PPFIA binding protein 1 (Ppfibp1), Rattus norvegicus

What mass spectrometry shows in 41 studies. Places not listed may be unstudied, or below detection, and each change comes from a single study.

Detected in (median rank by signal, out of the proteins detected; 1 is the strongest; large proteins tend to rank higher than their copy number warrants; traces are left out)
* glomerulus [rank 340 of 6200 (1 study)]
* R28 cells [rank 820 of 4200 (1 study)]
* kidney tubules [rank 1100 of 5900 (1 study)]
* Sertoli cells [rank 1100 of 4400 (1 study)]
* bone marrow mesenchymal stromal cells [rank 1400 of 7300 (1 study)]
* astrocytes [rank 1100 of 3700 (1 study)]
* cardiomyocyte-neuron co-culture [rank 1000 of 2500 (1 study)]
* RCS cells [rank 1200 of 3400 (1 study)]
* left ventricle [rank 1800 of 5400 (1 study)]
* spermatids [rank 1700 of 4200 (1 study)]
* spermatocytes [rank 1800 of 4300 (1 study)]
* cardiac fibroblasts [rank 1500 of 2800 (1 study)]
* heart left ventricle [rank 1600 of 3400 (3 studies, 1400 to 2100)]
* right ventricle [rank 2100 of 5300 (1 study)]
* cardiomyocytes [rank 2000 of 4700 (2 studies, 1700 to 2300)]
* heart [rank 2000 of 4500 (6 studies, 1100 to 2900)]
* neurointermediate lobe of pituitary [rank 2600 of 7400 (2 studies, 2000 to 3300)]
* atrial cardiomyocytes [rank 2000 of 4400 (1 study)]
* liver [rank 2200 of 4600 (3 studies, 1700 to 3200)]
* spinal cord [rank 2800 of 6700 (2 studies, 640 to 4900)]
* left atrium [rank 2600 of 5600 (1 study)]
* right atrium [rank 2700 of 5700 (1 study)]
* oligodendrocyte precursor cells [rank 2100 of 3400 (1 study)]
* INS-1E cells [rank 4100 of 10000 (1 study)]
* kidney [rank 3500 of 7600 (2 studies, 3400 to 3700)]
* heart primordium [rank 3600 of 7200 (1 study)]
* INS-1 cells [rank 3200 of 4600 (1 study)]
* trigeminal ganglion [rank 3400 of 4800 (1 study)]
* NR8383 cells [rank 3800 of 6000 (1 study)]
* primitive heart tube [rank 4300 of 7100 (1 study)]
* hippocampus [rank 5200 of 8000 (3 studies, 3800 to 5500)]

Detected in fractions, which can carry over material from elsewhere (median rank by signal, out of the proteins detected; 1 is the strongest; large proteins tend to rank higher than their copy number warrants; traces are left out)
* L6 myoblasts, membranes [rank 260 of 6200 (1 study)]
* INS-1E cells, nucleus [rank 1200 of 9300 (1 study)]

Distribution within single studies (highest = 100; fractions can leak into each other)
* left ventricle 100, right ventricle 72, left atrium 46, right atrium 34
* fractions of INS-1E cells: nucleus 100, whole 13, membranes 10, cytoplasm 7

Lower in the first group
* angiotumoroids of primary rat breast tumor cells co-cultured with adipose-derived microvascular fragments in low-attachment culture vs spheroids of primary rat breast tumor cells grown in low-attachment culture; angiotumoroid (tumor cells plus microvascular fragments) vs tumor cell spheroid: 2.6-fold (n=4)
* angiotumoroids of primary rat breast tumor cells co-cultured with adipose-derived microvascular fragments in low-attachment culture vs spheroids of rat adipose-derived microvascular fragments grown in low-attachment culture; angiotumoroid (tumor cells plus microvascular fragments) vs microvascular fragment spheroid: 1.8-fold (n=4)

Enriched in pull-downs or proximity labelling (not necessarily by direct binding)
* RFP-Trap pull-downs from neonatal rat ventricular myocytes; PDE3A2-mCherry pull-down vs mCherry alone: 2.3-fold (n=3)

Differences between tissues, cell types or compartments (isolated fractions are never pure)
* Rattus norvegicus; cardiac fibroblasts vs cardiomyocytes: 2.2-fold higher (n=3)
* Rattus norvegicus INS-1E cells; cytoplasm vs total lysate: 2.3-fold lower (n=3)
* Rattus norvegicus INS-1E cells; membrane fraction vs total lysate: 1.7-fold lower (n=3)
* Rattus norvegicus INS-1E cells; nucleus vs total lysate: 7.2-fold higher (n=3)
* Rattus norvegicus; tubules vs glomeruli, after ex vivo perifusion: 5.7-fold lower (n=3)
* heart tissue of rats; left atrium vs left ventricle: 2.1-fold lower (n=3)
* heart tissue of rats; right atrium vs right ventricle: 1.9-fold lower (n=3)

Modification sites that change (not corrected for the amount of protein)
* S1020 phosphorylation (A0A0G2K781): differentiated rat L6 myotubes; hyperosmotic stress vs untreated: 1.8-fold higher (n=3)
* S445 phosphorylation (A0A0G2K781): differentiated rat L6 myotubes; DNP vs untreated: 2.2-fold lower (n=4)
* S445 phosphorylation (A0A0G2K781): differentiated rat L6 myotubes; aripiprazole vs untreated: 1.9-fold lower (n=4)
* S445 phosphorylation (A0A0G2K781): differentiated rat L6 myotubes; thapsigargin vs untreated: 2.3-fold higher (n=4)
* S468 phosphorylation (A0A0G2K781): differentiated rat L6 myotubes; hyperosmotic stress vs untreated: 5.3-fold lower (n=3)
* S471 phosphorylation (A0A0G2K781): differentiated rat L6 myotubes; hyperosmotic stress vs untreated: 4.8-fold lower (n=3)
* S475 phosphorylation (A0A0G2K781): differentiated rat L6 myotubes; hyperosmotic stress vs untreated: 5.1-fold lower (n=3)
* S477 phosphorylation (A0A0G2K781): differentiated rat L6 myotubes; hyperosmotic stress vs untreated: 1.7-fold lower (n=3)
* S522 phosphorylation (A0A0G2K781): differentiated rat L6 myotubes; thapsigargin vs untreated: 3.6-fold higher (n=4)
* S561 phosphorylation (A0A0G2K781): differentiated rat L6 myotubes; hyperosmotic stress vs untreated: 6.1-fold higher (n=3)
* S563 phosphorylation (A0A0G2K781): differentiated rat L6 myotubes; hyperosmotic stress vs untreated: 1.5-fold lower (n=3)
* S589 phosphorylation (A0A0G2K781): differentiated rat L6 myotubes; TPA vs untreated: 7.2-fold higher (n=3)
* S601 phosphorylation (A0A0G2K781): differentiated rat L6 myotubes; hyperosmotic stress vs untreated: 2-fold lower (n=3)
* S658 phosphorylation (A0A0G2K781): differentiated rat L6 myotubes; hyperosmotic stress vs untreated: 1.9-fold lower (n=3)
* T375 phosphorylation (A0A0G2K781): differentiated rat L6 myotubes; hyperosmotic stress vs untreated: 7.8-fold lower (n=3)